Proximity labeling (BioID) of full-length C/EBPα p42 in human NB4 acute promyelocytic leukemia cells (1 to 233 of 466)

C/EBPα is a myeloid transcription factor. Its full-length p42 isoform was fused at the C-terminus to a promiscuous biotin ligase (BirA*) and expressed from a doxycycline-inducible lentiviral vector in the human acute promyelocytic leukemia line NB4. Cells were grown with doxycycline and biotin for 24 h, and biotinylated proteins, which sat near the fusion protein during that time, were captured on neutravidin beads. Pull-downs from cells expressing BirA* alone serve as the comparison.

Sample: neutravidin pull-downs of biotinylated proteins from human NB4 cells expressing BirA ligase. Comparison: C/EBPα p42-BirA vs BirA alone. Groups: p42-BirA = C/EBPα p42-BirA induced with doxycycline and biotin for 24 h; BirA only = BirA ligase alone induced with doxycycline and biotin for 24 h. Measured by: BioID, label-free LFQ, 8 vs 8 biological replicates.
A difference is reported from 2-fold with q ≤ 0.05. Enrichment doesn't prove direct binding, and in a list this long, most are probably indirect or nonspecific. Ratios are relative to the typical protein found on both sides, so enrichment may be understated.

Of 2860 proteins tested, 466 were enriched.

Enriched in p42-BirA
- CEBPA | 1400-fold, 8/8 agree, q=4e-07
- CEBPE | 100-fold, 8/8 agree, q=3e-07
- HOXD13 | 81-fold, 8/8 agree, q=3e-07
- TCF20 | 75-fold, 8/8 agree, q=8e-07
- NCOA1 | 68-fold, 4/4 agree, q=0.0009
- ARID1B | 57-fold, 8/8 agree, q=5e-07
- NCOA2 | 47-fold, 8/8 agree, q=6e-05
- ZEB2 | 45-fold, 8/8 agree, q=2e-06
- TRERF1 | 45-fold, 8/8 agree, q=1e-05
- NCOA3 | 41-fold, 8/8 agree, q=6e-06
- CHD7 | 37-fold, 8/8 agree, q=3e-07
- NCOR2 | 35-fold, 8/8 agree, q=8e-07
- ZNF292 | 35-fold, 8/8 agree, q=3e-06
- NFIL3 | 35-fold, 4/4 agree, q=0.0002
- ARID3B | 31-fold, 8/8 agree, q=1e-07
- EP300 | 31-fold, 8/8 agree, q=5e-05
- CBFB | 30-fold, 8/8 agree, q=8e-09
- BCOR | 27-fold, 8/8 agree, q=9e-06
- JUNB | 27-fold, 8/8 agree, q=8e-08
- FLI1 | 25-fold, 8/8 agree, q=4e-08
- DACH1 | 24-fold, 8/8 agree, q=7e-08
- CEBPD | 24-fold, 4/4 agree, q=0.04
- GSE1 | 23-fold, 8/8 agree, q=2e-07
- BCL11A | 22-fold, 8/8 agree, q=1e-06
- RAD54L2 | 22-fold, 4/4 agree, q=0.001
- TLE3 | 21-fold, 4/4 agree, q=0.003
- IPO7 | 21-fold, 8/8 agree, q=2e-08
- CUX1 | 20-fold, 8/8 agree, q=6e-07
- MAML1 | 20-fold, 4/4 agree, q=0.0005
- AHDC1 | 20-fold, 8/8 agree, q=3e-05
- ARID3A | 19-fold, 8/8 agree, q=7e-08
- UBN2 | 19-fold, 8/8 agree, q=2e-06
- FOSL2 | 19-fold, 8/8 agree, q=1e-05
- TRIM33 | 18-fold, 8/8 agree, q=1e-08
- ZNF609 | 18-fold, 8/8 agree, q=9e-07
- PRR12 | 17-fold, 8/8 agree, q=0.0002
- NCOR1 | 17-fold, 8/8 agree, q=1e-07
- NFRKB | 16-fold, 8/8 agree, q=2e-06
- ZC3H10 | 16-fold, 4/4 agree, q=0.01
- MED15 | 16-fold, 4/4 agree, q=0.0004
- ATF2 | 16-fold, 4/4 agree, q=0.001
- TRIM24 | 16-fold, 8/8 agree, q=8e-07
- DNTTIP1 | 16-fold, 8/8 agree, q=2e-07
- LIN54 | 15-fold, 8/8 agree, q=8e-07
- TET2 | 15-fold, 8/8 agree, q=1e-07
- ZNF217 | 15-fold, 4/4 agree, q=1e-05
- MIDEAS | 15-fold, 8/8 agree, q=4e-05
- SPEN | 15-fold, 8/8 agree, q=7e-07
- IKZF1 | 14-fold, 8/8 agree, q=4e-08
- RREB1 | 14-fold, 8/8 agree, q=2e-07
- NCOA6 | 14-fold, 8/8 agree, q=1e-06
- ZNF281 | 13-fold, 8/8 agree, q=2e-08
- RUNX2 | 13-fold, 4/4 agree, q=0.0001
- ZNF516 | 13-fold, 8/8 agree, q=8e-08
- TBL1XR1 | 13-fold, 8/8 agree, q=4e-07
- FOXP1 | 13-fold, 8/8 agree, q=3e-06
- ZNF384 | 12-fold, 8/8 agree, q=1e-06
- SIRT1 | 12-fold, 8/8 agree, q=0.0002
- RUNX1 | 12-fold, 8/8 agree, q=4e-07
- ATF7 | 12-fold, 4/4 agree, q=0.0003
- MYB | 12-fold, 8/8 agree, q=0.0003
- MYBL2 | 12-fold, 8/8 agree, q=2e-05
- TFAP4 | 11-fold, 4/4 agree, q=0.01
- JUN | 11-fold, 4/4 agree, q=5e-05
- NR2C1 | 11-fold, 8/8 agree, q=7e-06
- GPS2 | 11-fold, 4/4 agree, q=0.001
- ETV6 | 10-fold, 8/8 agree, q=1e-05
- ARNT | 10-fold, 4/4 agree, q=5e-05
- NR2C2 | 9.6-fold, 8/8 agree, q=2e-07
- BICRA | 9.6-fold, 8/8 agree, q=7e-05
- GABPA | 9.3-fold, 8/8 agree, q=4e-08
- ARID1A | 9.3-fold, 8/8 agree, q=3e-06
- PBX2 | 9.2-fold, 4/4 agree, q=0.0002
- RLF | 9.1-fold, 4/4 agree, q=0.0005
- LIN9 | 9-fold, 4/4 agree, q=0.0008
- KMT2D | 9-fold, 8/8 agree, q=4e-06
- LCORL | 8.7-fold, 4/4 agree, q=0.0009
- ZNF362 | 8.7-fold, 8/8 agree, q=0.0002
- JUND | 8.6-fold, 4/4 agree, q=0.0004
- IRF2BP2 | 8.5-fold, 8/8 agree, q=8e-09
- PIAS1 | 8.4-fold, 4/4 agree, q=0.0004
- FBRSL1 | 8.2-fold, 4/4 agree, q=0.002
- EBF3/EBF1 | 8.2-fold, 8/8 agree, q=4e-06
- MNT | 8.1-fold, 4/4 agree, q=0.001
- KDM6B | 8-fold, 4/4 agree, q=4e-05
- ZNF148 | 8-fold, 8/8 agree, q=8e-09
- RARA | 8-fold, 8/8 agree, q=2e-05
- EP400 | 7.9-fold, 8/8 agree, q=1e-06
- FOXP4 | 7.9-fold, 6/6 agree, q=0.004
- HDAC4 | 7.9-fold, 8/8 agree, q=1e-06
- C15orf39 | 7.9-fold, 4/4 agree, q=0.001
- OGT | 7.7-fold, 8/8 agree, q=5e-07
- ZBTB21 | 7.7-fold, 8/8 agree, q=0.0002
- MLLT6 | 7.7-fold, 8/8 agree, q=1e-06
- FOSL1 | 7.7-fold, 4/4 agree, q=0.001
- ZBTB40 | 7.6-fold, 4/4 agree, q=0.001
- MEF2A | 7.5-fold, 4/4 agree, q=0.0004
- RAI1 | 7.4-fold, 4/4 agree, q=0.0008
- NACC1 | 7.3-fold, 8/8 agree, q=3e-08
- NAB2 | 7.3-fold, 8/8 agree, q=5e-05
- RFX1 | 7.2-fold, 8/8 agree, q=5e-07
- PHF21A | 7.1-fold, 4/4 agree, q=9e-05
- FOXK2 | 7.1-fold, 8/8 agree, q=2e-07
- MAX | 7.1-fold, 8/8 agree, q=0.0006
- ZSCAN21 | 7.1-fold, 8/8 agree, q=0.0005
- GOPC | 7.1-fold, 8/8 agree, q=1e-07
- IRF2BP1 | 7.1-fold, 8/8 agree, q=1e-07
- SAP130 | 7.1-fold, 8/8 agree, q=5e-08
- RBAK | 7.1-fold, 4/4 agree, q=0.0004
- PRRC2B | 6.9-fold, 8/8 agree, q=2e-07
- DPF2 | 6.9-fold, 8/8 agree, q=5e-07
- JMJD1C | 6.9-fold, 8/8 agree, q=1e-07
- RESF1 | 6.8-fold, 4/4 agree, q=0.0009
- NAB1 | 6.8-fold, 4/4 agree, q=0.002
- KDM2B | 6.7-fold, 4/4 agree, q=0.001
- CDK8 | 6.6-fold, 4/4 agree, q=0.0007
- POGZ | 6.6-fold, 8/8 agree, q=5e-07
- ZHX3 | 6.5-fold, 8/8 agree, q=2e-05
- ESS2 | 6.5-fold, 8/8 agree, q=3e-08
- GFI1 | 6.3-fold, 8/8 agree, q=4e-06
- IPO8 | 6.2-fold, 4/4 agree, q=0.0002
- KMT2C | 6-fold, 4/4 agree, q=0.007
- KMT2A | 6-fold, 8/8 agree, q=4e-06
- RFX5 | 6-fold, 8/8 agree, q=2e-05
- WIZ | 5.9-fold, 8/8 agree, q=4e-06
- MAFG | 5.8-fold, 8/8 agree, q=2e-06
- ZKSCAN4 | 5.8-fold, 8/8 agree, q=2e-06
- LENG8 | 5.8-fold, 8/8 agree, q=5e-06
- ETS1 | 5.7-fold, 4/4 agree, q=0.0001
- MEF2D | 5.7-fold, 8/8 agree, q=1e-07
- NIPBL | 5.7-fold, 8/8 agree, q=2e-07
- USF2 | 5.7-fold, 4/4 agree, q=0.001
- RPA1 | 5.7-fold, 8/8 agree, q=0.0004
- ZNF644 | 5.6-fold, 8/8 agree, q=0.0001
- NSD1 | 5.6-fold, 4/4 agree, q=0.0005
- ZNF184 | 5.6-fold, 8/8 agree, q=1e-05
- SMARCE1 | 5.5-fold, 8/8 agree, q=3e-07
- QSER1 | 5.5-fold, 8/8 agree, q=2e-05
- ZMYM4 | 5.4-fold, 8/8 agree, q=3e-06
- HDAC3 | 5.4-fold, 8/8 agree, q=3e-06
- CHD8 | 5.4-fold, 8/8 agree, q=3e-08
- BRD4 | 5.4-fold, 8/8 agree, q=6e-07
- CDCA2 | 5.3-fold, 8/8 agree, q=5e-05
- ELF1 | 5.3-fold, 8/8 agree, q=1e-07
- FOXJ3 | 5.3-fold, 4/4 agree, q=0.0008
- CHD6 | 5.3-fold, 4/4 agree, q=0.005
- POU2F1 | 5.3-fold, 4/4 agree, q=0.0009
- ZNF131 | 5.2-fold, 8/8 agree, q=2e-06
- HMG20B | 5.2-fold, 4/4 agree, q=0.0002
- TCF3 | 5.2-fold, 8/8 agree, q=0.0002
- PPIL2 | 5.1-fold, 8/8 agree, q=8e-07
- KDM6A | 5.1-fold, 8/8 agree, q=0.003
- ZNF646 | 5-fold, 4/4 agree, q=0.002
- MAFK | 5-fold, 8/8 agree, q=8e-05
- SMARCC1 | 5-fold, 8/8 agree, q=2e-07
- L3MBTL3 | 4.9-fold, 4/4 agree, q=0.0001
- PHF12 | 4.8-fold, 8/8 agree, q=2e-05
- KDM3A | 4.8-fold, 8/8 agree, q=3e-08
- ZNF24 | 4.8-fold, 8/8 agree, q=0.0001
- ZBTB9 | 4.8-fold, 8/8 agree, q=8e-07
- VGLL4 | 4.7-fold, 4/4 agree, q=0.0002
- NAP1L1 | 4.7-fold, 8/8 agree, q=2e-08
- CEBPB | 4.6-fold, 8/8 agree, q=0.0005
- MED25 | 4.6-fold, 4/4 agree, q=0.0001
- GABPB1 | 4.5-fold, 8/8 agree, q=4e-05
- SETX | 4.5-fold, 8/8 agree, q=5e-06
- HIVEP1 | 4.5-fold, 8/8 agree, q=0.001
- ZNF143 | 4.4-fold, 4/4 agree, q=0.002
- PPIL3 | 4.4-fold, 8/8 agree, q=8e-07
- TAF4 | 4.4-fold, 8/8 agree, q=2e-05
- ZNF687 | 4.4-fold, 8/8 agree, q=8e-07
- EHMT1 | 4.4-fold, 8/8 agree, q=0.0004
- ZMYND8 | 4.4-fold, 8/8 agree, q=9e-07
- ZNF655 | 4.4-fold, 8/8 agree, q=0.0001
- PCF11 | 4.3-fold, 8/8 agree, q=6e-06
- FOXK1 | 4.3-fold, 8/8 agree, q=2e-07
- YEATS2 | 4.3-fold, 8/8 agree, q=0.0002
- ZNF451 | 4.2-fold, 8/8 agree, q=1e-05
- SLU7 | 4.2-fold, 8/8 agree, q=8e-08
- SMARCB1 | 4.2-fold, 8/8 agree, q=6e-06
- EYA3 | 4.2-fold, 8/8 agree, q=8e-06
- STAG2 | 4.2-fold, 8/8 agree, q=2e-06
- UBN1 | 4.2-fold, 4/4 agree, q=0.0003
- SMARCC2 | 4.1-fold, 8/8 agree, q=5e-07
- ZFP91 | 4.1-fold, 8/8 agree, q=0.0003
- MED1 | 4.1-fold, 8/8 agree, q=4e-08
- BCL7C | 4.1-fold, 4/4 agree, q=0.004
- KANSL3 | 4.1-fold, 4/4 agree, q=0.0005
- RCOR3 | 4-fold, 4/4 agree, q=0.0009
- KDM3B | 4-fold, 8/8 agree, q=7e-08
- CCDC174 | 4-fold, 8/8 agree, q=4e-07
- GTF3C1 | 4-fold, 8/8 agree, q=2e-07
- ZNF318 | 4-fold, 8/8 agree, q=2e-06
- RPA2 | 4-fold, 4/4 agree, q=0.006
- PIAS2 | 4-fold, 4/4 agree, q=0.002
- CHD9 | 4-fold, 4/4 agree, q=0.01
- WAC | 4-fold, 8/8 agree, q=3e-06
- NSD3 | 3.9-fold, 8/8 agree, q=0.001
- C9orf78 | 3.9-fold, 8/8 agree, q=2e-08
- ZNF174 | 3.9-fold, 8/8 agree, q=9e-06
- ANLN | 3.9-fold, 8/8 agree, q=1e-07
- MED17 | 3.9-fold, 8/8 agree, q=4e-07
- PCGF1 | 3.9-fold, 4/4 agree, q=0.004
- NAP1L4 | 3.8-fold, 8/8 agree, q=1e-08
- BCORL1 | 3.8-fold, 7/8 agree, q=0.007
- GTF3C2 | 3.8-fold, 7/7 agree, q=0.004
- KANSL1 | 3.8-fold, 4/4 agree, q=0.0007
- CDK7 | 3.8-fold, 4/4 agree, q=0.01
- ZNF12 | 3.8-fold, 8/8 agree, q=5e-05
- CCNT1 | 3.7-fold, 8/8 agree, q=1e-07
- GMEB2 | 3.7-fold, 4/4 agree, q=0.002
- ZBED4 | 3.7-fold, 4/4 agree, q=0.002
- UBE2O | 3.7-fold, 8/8 agree, q=6e-06
- ZBTB10 | 3.7-fold, 4/4 agree, q=0.0002
- SENP6 | 3.7-fold, 8/8 agree, q=0.0002
- THOC7 | 3.7-fold, 8/8 agree, q=2e-05
- BEND3 | 3.7-fold, 8/8 agree, q=7e-07
- RAVER2 | 3.6-fold, 4/4 agree, q=0.001
- SMARCA2 | 3.6-fold, 8/8 agree, q=3e-07
- CCNK | 3.6-fold, 8/8 agree, q=8e-07
- EMSY | 3.6-fold, 8/8 agree, q=8e-05
- STAG1 | 3.6-fold, 8/8 agree, q=1e-06
- ATF7IP | 3.6-fold, 4/4 agree, q=0.0003
- RNF113A | 3.5-fold, 8/8 agree, q=5e-07

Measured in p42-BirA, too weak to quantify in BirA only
- EGR1 | 8/8 replicates
- HOXA13 | 8/8 replicates
- PPARG | 8/8 replicates
- TFAP2A | 8/8 replicates
- ZBTB34 | 8/8 replicates
- PITX1 | 8/8 replicates
- BAZ2B | 8/8 replicates
- E2F8 | 8/8 replicates
- TGIF1 | 8/8 replicates

Besides the bait itself, the most enriched proteins are transcription factors and co-regulators: the related C/EBPε and C/EBPδ, which can dimerize with C/EBPα through the leucine zipper, the nuclear receptor coactivators NCOA1–3, the acetyltransferase p300, and the BAF/SWI-SNF subunit ARID1B. Proximity labeling marks neighbours over a day of labeling, so not every enriched protein binds C/EBPα directly, and the fusion is expressed from a transgene rather than at the endogenous level.